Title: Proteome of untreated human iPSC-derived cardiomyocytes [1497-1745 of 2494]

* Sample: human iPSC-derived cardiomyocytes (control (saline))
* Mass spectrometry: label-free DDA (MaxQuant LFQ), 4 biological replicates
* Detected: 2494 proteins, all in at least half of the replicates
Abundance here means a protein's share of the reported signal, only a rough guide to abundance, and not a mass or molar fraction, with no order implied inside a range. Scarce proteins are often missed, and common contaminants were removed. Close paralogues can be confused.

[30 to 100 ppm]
AARSD1 (Alanyl-tRNA editing protein Aarsd1) [Q9BTE6]; ACSS2 (Acetyl-coenzyme A synthetase, cytoplasmic) [Q9NR19]; ACY1 (Aminoacylase-1) [Q03154]; ADI1 (Acireductone dioxygenase) [Q9BV57]; ADPRS (ADP-ribosylhydrolase ARH3) [Q9NX46]; AP1G1 (AP-1 complex subunit gamma-1) [O43747]; ARFGAP2 (ADP-ribosylation factor GTPase-activating protein 2) [Q8N6H7]; BCL2L13 (Bcl-2-like protein 13) [Q9BXK5]; C1orf198 (Uncharacterized protein C1orf198) [Q9H425]; CARS1 (Cysteine--tRNA ligase, cytoplasmic) [P49589]; CAV1 (Caveolin-1) [Q03135]; CD81 (CD81 antigen) [P60033]; CDC42BPB (Serine/threonine-protein kinase MRCK beta) [Q9Y5S2]; CLPX (ATP-dependent clpX-like chaperone, mitochondrial) [O76031]; COLGALT1 (Procollagen galactosyltransferase 1) [Q8NBJ5]; COPE (Coatomer subunit epsilon) [O14579]; COPS8 (COP9 signalosome complex subunit 8) [Q99627].
CRK (Adapter molecule crk) [P46108]; CSK (Tyrosine-protein kinase CSK) [P41240]; CSNK2B (Casein kinase II subunit beta) [P67870]; CSRP2 (Cysteine and glycine-rich protein 2) [Q16527]; CUL4B (Cullin-4B) [Q13620]; DDRGK1 (DDRGK domain-containing protein 1) [Q96HY6]; DFFA (DNA fragmentation factor subunit alpha) [O00273]; EIF2B2 (Translation initiation factor eIF2B subunit beta) [P49770]; EIF3J (Eukaryotic translation initiation factor 3 subunit J) [O75822]; EIF4B (Eukaryotic translation initiation factor 4B) [P23588]; EPDR1 (Mammalian ependymin-related protein 1) [Q9UM22]; ERBB2 (Receptor tyrosine-protein kinase erbB-2) [P04626]; FAH (Fumarylacetoacetase) [P16930]; FHOD3 (FH1/FH2 domain-containing protein 3) [Q2V2M9]; GFM1 (Elongation factor G, mitochondrial) [Q96RP9]; GGCT (Gamma-glutamylcyclotransferase) [O75223]; GNA11 (Guanine nucleotide-binding protein subunit alpha-11) [P29992].
GTF2I (General transcription factor II-I) [P78347]; HEBP1 (Heme-binding protein 1) [Q9NRV9]; HMGA1 (High mobility group protein HMG-I/HMG-Y) [P17096]; ILVBL (2-hydroxyacyl-CoA lyase 2) [A1L0T0]; ITPA (Inosine triphosphate pyrophosphatase) [Q9BY32]; KANK2 (KN motif and ankyrin repeat domain-containing protein 2) [Q63ZY3]; KPNA6/KPNA5 (Importin subunit alpha-7) [O60684]; LAMA1 (Laminin subunit alpha-1) [P25391]; LAMP2 (Lysosome-associated membrane glycoprotein 2) [P13473]; LEMD2 (LEM domain-containing protein 2) [Q8NC56]; LMAN2L (VIP36-like protein) [Q9H0V9]; LSM4 (U6 snRNA-associated Sm-like protein LSm4) [Q9Y4Z0]; MAP1LC3B/MAP1LC3B2 (Microtubule-associated protein 1 light chain 3 beta) [Q9GZQ8]; MAP4K4 (Mitogen-activated protein kinase kinase kinase kinase 4) [O95819]; MAPRE2 (Microtubule-associated protein RP/EB family member 2) [Q15555]; MAPRE3 (Microtubule-associated protein RP/EB family member 3) [Q9UPY8]; MCM2 (DNA replication licensing factor MCM2) [P49736].
MCM5 (DNA replication licensing factor MCM5) [P33992]; ME1 (NADP-dependent malic enzyme) [P48163]; MFGE8 (Lactadherin) [Q08431]; MRPL2 (Large ribosomal subunit protein uL2m) [Q5T653]; MRPL46 (Large ribosomal subunit protein mL46) [Q9H2W6]; MRPS16 (Small ribosomal subunit protein bS16m) [Q9Y3D3]; MRPS26 (Small ribosomal subunit protein mS26) [Q9BYN8]; MTAP (S-methyl-5'-thioadenosine phosphorylase) [Q13126]; MTHFD1L (Monofunctional C1-tetrahydrofolate synthase, mitochondrial) [Q6UB35]; NAPRT (Nicotinate phosphoribosyltransferase) [Q6XQN6]; NCLN (BOS complex subunit NCLN) [Q969V3]; NCSTN (Nicastrin) [Q92542]; NDRG3 (Protein NDRG3) [Q9UGV2]; NIF3L1 (NIF3-like protein 1) [Q9GZT8]; NLN (Neurolysin, mitochondrial) [Q9BYT8]; NPTN (Neuroplastin) [Q9Y639]; NXN (Nucleoredoxin) [Q6DKJ4].
OSBP (Oxysterol-binding protein 1) [P22059]; P4HA1 (Prolyl 4-hydroxylase subunit alpha-1) [P13674]; PAFAH1B2 (Platelet-activating factor acetylhydrolase IB subunit alpha2) [P68402]; PAWR (PRKC apoptosis WT1 regulator protein) [Q96IZ0]; PBXIP1 (Pre-B-cell leukemia transcription factor-interacting protein 1) [Q96AQ6]; PCYT2 (Ethanolamine-phosphate cytidylyltransferase) [Q99447]; PEPD (Xaa-Pro dipeptidase) [P12955]; PGRMC1 (Membrane-associated progesterone receptor component 1) [O00264]; PLCXD3 (PI-PLC X domain-containing protein 3) [Q63HM9]; POLR2B (DNA-directed RNA polymerase II subunit RPB2) [P30876]; PPME1 (Protein phosphatase methylesterase 1) [Q9Y570]; PPP3CA (Protein phosphatase 3 catalytic subunit alpha) [Q08209]; PPT1 (Palmitoyl-protein thioesterase 1) [P50897]; PRKAA1 (5'-AMP-activated protein kinase catalytic subunit alpha-1) [Q13131]; PRKAB2 (5'-AMP-activated protein kinase subunit beta-2) [O43741]; PRKAG1 (5'-AMP-activated protein kinase subunit gamma-1) [P54619]; PRKAG2 (5'-AMP-activated protein kinase subunit gamma-2) [Q9UGJ0].
PRKRA (Interferon-inducible double-stranded RNA-dependent protein kinase activator A) [O75569]; RAB18 (Ras-related protein Rab-18) [Q9NP72]; RAB21 (Ras-related protein Rab-21) [Q9UL25]; RNPS1 (RNA-binding protein with serine-rich domain 1) [Q15287]; RPRD1B (Regulation of nuclear pre-mRNA domain-containing protein 1B) [Q9NQG5]; RRM1 (Ribonucleoside-diphosphate reductase large subunit) [P23921]; SCAMP1 (Secretory carrier-associated membrane protein 1) [O15126]; SDSL (Serine dehydratase-like) [Q96GA7]; SEC11A (Signal peptidase complex catalytic subunit SEC11A) [P67812]; SF3B4 (Splicing factor 3B subunit 4) [Q15427]; SH3GL1 (Endophilin-A2) [Q99961]; SH3GLB2 (Endophilin-B2) [Q9NR46]; SKIC2 (Superkiller complex protein 2) [Q15477]; SKIC3 (Superkiller complex protein 3) [Q6PGP7]; SLC25A20 (Mitochondrial carnitine/acylcarnitine carrier protein) [O43772]; SMAP (Small acidic protein) [O00193]; SMPX (Small muscular protein) [Q9UHP9].
SMU1 (WD40 repeat-containing protein SMU1) [Q2TAY7]; SRPRA (Signal recognition particle receptor subunit alpha) [P08240]; STX12 (Syntaxin-12) [Q86Y82]; SYNJ2BP (Synaptojanin-2-binding protein) [P57105]; TGFB1I1 (Transforming growth factor beta-1-induced transcript 1 protein) [O43294]; TIAL1 (Nucleolysin TIAR) [Q01085]; TMEM65 (Transmembrane protein 65) [Q6PI78]; TOR1AIP1 (Torsin-1A-interacting protein 1) [Q5JTV8]; TRNT1 (CCA tRNA nucleotidyltransferase 1, mitochondrial) [Q96Q11]; TTLL12 (Tubulin--tyrosine ligase-like protein 12) [Q14166]; UBXN1 (UBX domain-containing protein 1) [Q04323]; UCHL3 (Ubiquitin carboxyl-terminal hydrolase isozyme L3) [P15374]; VCAN (Versican core protein) [P13611]; VPS25 (Vacuolar protein-sorting-associated protein 25) [Q9BRG1]; VPS4B (Vacuolar protein sorting-associated protein 4B) [O75351]; XRN2 (5'-3' exoribonuclease 2) [Q9H0D6].

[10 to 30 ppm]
ABCD3 (ATP-binding cassette sub-family D member 3) [P28288]; ABI1 (Abl interactor 1) [Q8IZP0]; ACIN1 (Apoptotic chromatin condensation inducer in the nucleus) [Q9UKV3]; AGFG1 (Arf-GAP domain and FG repeat-containing protein 1) [P52594]; APPL1 (DCC-interacting protein 13-alpha) [Q9UKG1]; ARF5 (ADP-ribosylation factor 5) [P84085]; ARHGEF7 (Rho guanine nucleotide exchange factor 7) [Q14155]; ARMCX1 (Armadillo repeat-containing X-linked protein 1) [Q9P291]; ARSA (Arylsulfatase A) [P15289]; AS3MT (Arsenite methyltransferase) [Q9HBK9].
CAB39 (Calcium-binding protein 39) [Q9Y376]; CARM1 (Histone-arginine methyltransferase CARM1) [Q86X55]; CASP3 (Caspase-3) [P42574]; CBX1 (Chromobox protein homolog 1) [P83916]; CCAR1 (Cell division cycle and apoptosis regulator protein 1) [Q8IX12]; CCDC124 (Coiled-coil domain-containing protein 124) [Q96CT7]; CCDC47 (PAT complex subunit CCDC47) [Q96A33]; CLASP1 (CLIP-associating protein 1) [Q7Z460]; CLYBL (Citramalyl-CoA lyase, mitochondrial) [Q8N0X4]; COL4A1 (Collagen alpha-1(IV) chain) [P02462].
CPNE1 (Copine-1) [Q99829]; CPSF7 (Cleavage and polyadenylation specificity factor subunit 7) [Q8N684]; DCTN3 (Dynactin subunit 3) [O75935]; DDX42 (ATP-dependent RNA helicase DDX42) [Q86XP3]; DIAPH1 (Protein diaphanous homolog 1) [O60610]; DNAJC10 (DnaJ homolog subfamily C member 10) [Q8IXB1]; DNAJC8 (DnaJ homolog subfamily C member 8) [O75937]; DNPH1 (5-hydroxymethyl-dUMP N-hydrolase) [O43598]; DPP7 (Dipeptidyl peptidase 2) [Q9UHL4]; DRG2 (Developmentally-regulated GTP-binding protein 2) [P55039].
DSG2 (Desmoglein-2) [Q14126]; DYNC1LI2 (Cytoplasmic dynein 1 light intermediate chain 2) [O43237]; DYNLT1 (Dynein light chain Tctex-type 1) [P63172]; ELOC (Elongin-C) [Q15369]; EMC7 (Endoplasmic reticulum membrane protein complex subunit 7) [Q9NPA0]; EPS15L1 (Epidermal growth factor receptor substrate 15-like 1) [Q9UBC2]; ERAP1 (Endoplasmic reticulum aminopeptidase 1) [Q9NZ08]; EXOC2 (Exocyst complex component 2) [Q96KP1]; EXOC5 (Exocyst complex component 5) [O00471]; FEN1 (Flap endonuclease 1) [P39748].
FKBP2 (Peptidyl-prolyl cis-trans isomerase FKBP2) [P26885]; G6PD (Glucose-6-phosphate 1-dehydrogenase) [P11413]; GAPVD1 (GTPase-activating protein and VPS9 domain-containing protein 1) [Q14C86]; GBA1 (Lysosomal acid glucosylceramidase) [P04062]; GMPPB (Mannose-1-phosphate guanylyltransferase catalytic subunit beta) [Q9Y5P6]; GNAI3 (Guanine nucleotide-binding protein G(i) subunit alpha-3) [P08754]; GPC6 (Glypican-6) [Q9Y625]; GRPEL1 (GrpE protein homolog 1, mitochondrial) [Q9HAV7]; GSK3B (Glycogen synthase kinase-3 beta) [P49841]; HDHD3 (Haloacid dehalogenase-like hydrolase domain-containing protein 3) [Q9BSH5].
HM13 (Signal peptide peptidase) [Q8TCT9]; HTRA2 (Serine protease HTRA2, mitochondrial) [O43464]; L2HGDH (L-2-hydroxyglutarate dehydrogenase, mitochondrial) [Q9H9P8]; LNPK (Endoplasmic reticulum junction formation protein lunapark) [Q9C0E8]; LYPLAL1 (Lysophospholipase-like protein 1) [Q5VWZ2]; MLYCD (Malonyl-CoA decarboxylase, mitochondrial) [O95822]; MOGS (Mannosyl-oligosaccharide glucosidase) [Q13724]; MRPL19 (Large ribosomal subunit protein bL19m) [P49406]; MRPL23 (Large ribosomal subunit protein uL23m) [Q16540]; MRPL3 (Large ribosomal subunit protein uL3m) [P09001].
MRPL38 (Large ribosomal subunit protein mL38) [Q96DV4]; MRPL39 (Large ribosomal subunit protein mL39) [Q9NYK5]; MRPL41 (Large ribosomal subunit protein mL41) [Q8IXM3]; MRPL48 (Large ribosomal subunit protein mL48) [Q96GC5]; MRPL9 (Large ribosomal subunit protein bL9m) [Q9BYD2]; MRPS10 (Small ribosomal subunit protein uS10m) [P82664]; MRPS11 (Small ribosomal subunit protein uS11m) [P82912]; MRPS25 (Small ribosomal subunit protein mS25) [P82663]; MSRA (Mitochondrial peptide methionine sulfoxide reductase) [Q9UJ68]; MTOR (Serine/threonine-protein kinase mTOR) [P42345].
NDUFAF2 (NADH dehydrogenase [ubiquinone] 1 alpha subcomplex assembly factor 2) [Q8N183]; NDUFB7 (NADH dehydrogenase [ubiquinone] 1 beta subcomplex subunit 7) [P17568]; NFS1 (Cysteine desulfurase) [Q9Y697]; NSUN2 (RNA cytosine C(5)-methyltransferase NSUN2) [Q08J23]; NUBP1 (Cytosolic Fe-S cluster assembly factor NUBP1) [P53384]; NUDT16 (U8 snoRNA-decapping enzyme) [Q96DE0]; NUDT9 (ADP-ribose pyrophosphatase, mitochondrial) [Q9BW91]; NUP210 (Nuclear pore membrane glycoprotein 210) [Q8TEM1]; OBSL1 (Obscurin-like protein 1) [O75147]; PDAP1 (28 kDa heat- and acid-stable phosphoprotein) [Q13442].
PDXP (Chronophin) [Q96GD0]; PELP1 (Proline-, glutamic acid- and leucine-rich protein 1) [Q8IZL8]; PGAM5 (Serine/threonine-protein phosphatase PGAM5, mitochondrial) [Q96HS1]; PLXNB2 (Plexin-B2) [O15031]; POR (NADPH--cytochrome P450 reductase) [P16435]; PRKAR2B (cAMP-dependent protein kinase type II-beta regulatory subunit) [P31323]; PRKCA (Protein kinase C alpha type) [P17252]; PURA (Transcriptional activator protein Pur-alpha) [Q00577]; PXN (Paxillin) [P49023]; RAB13 (Ras-related protein Rab-13) [P51153].
RAB8A (Ras-related protein Rab-8A) [P61006]; RAE1 (mRNA export factor RAE1) [P78406]; RANBP2 (E3 SUMO-protein ligase RanBP2) [P49792]; RBFOX2/RBFOX1 (RNA binding protein fox-1 homolog 2) [O43251]; RDH11 (Retinol dehydrogenase 11) [Q8TC12]; RHOT1 (Mitochondrial Rho GTPase 1) [Q8IXI2]; RHOT2 (Mitochondrial Rho GTPase 2) [Q8IXI1]; RNMT (mRNA cap guanine-N(7) methyltransferase) [O43148]; RRAGB (Ras-related GTP-binding protein B) [Q5VZM2]; RTN3 (Reticulon-3) [O95197].
SAE1 (SUMO-activating enzyme subunit 1) [Q9UBE0]; SART3 (Spliceosome associated factor 3, U4/U6 recycling protein) [Q15020]; SKP1 (S-phase kinase-associated protein 1) [P63208]; SLC16A1 (Monocarboxylate transporter 1) [P53985]; SLC27A6 (Long-chain fatty acid transport protein 6) [Q9Y2P4]; SMARCA4 (SWI/SNF-related matrix-associated actin-dependent regulator of chromatin subfamily A member 4) [P51532]; SNAP23 (Synaptosomal-associated protein 23) [O00161]; SRRT (Serrate RNA effector molecule homolog) [Q9BXP5]; SRSF10 (Serine/arginine-rich splicing factor 10) [O75494]; SRSF11 (Serine/arginine-rich splicing factor 11) [Q05519].
STAM (Signal transducing adapter molecule 1) [Q92783]; STAU1 (Double-stranded RNA-binding protein Staufen homolog 1) [O95793]; STING1 (Stimulator of interferon genes protein) [Q86WV6]; TCERG1 (Transcription elongation regulator 1) [O14776]; TM9SF2 (Transmembrane 9 superfamily member 2) [Q99805]; TMEM205 (Transmembrane protein 205) [Q6UW68]; TMX2 (Thioredoxin-related transmembrane protein 2) [Q9Y320]; TOMM34 (Mitochondrial import receptor subunit TOM34) [Q15785]; TP53BP1 (TP53-binding protein 1) [Q12888]; TRA2A (Transformer-2 protein homolog alpha) [Q13595].
TRMT112 (Multifunctional methyltransferase subunit TRM112-like protein) [Q9UI30]; TWF1 (Twinfilin-1) [Q12792]; UBE2H (Ubiquitin-conjugating enzyme E2 H) [P62256]; UBE3A (Ubiquitin-protein ligase E3A) [Q05086]; UBFD1 (Ubiquitin domain-containing protein UBFD1) [O14562]; UCHL5 (Ubiquitin carboxyl-terminal hydrolase isozyme L5) [Q9Y5K5]; UGDH (UDP-glucose 6-dehydrogenase) [O60701]; USP28 (Ubiquitin carboxyl-terminal hydrolase 28) [Q96RU2]; VCAM1 (Vascular cell adhesion protein 1) [P19320]; VPS36 (Vacuolar protein-sorting-associated protein 36) [Q86VN1].
YIF1B (Protein YIF1B) [Q5BJH7].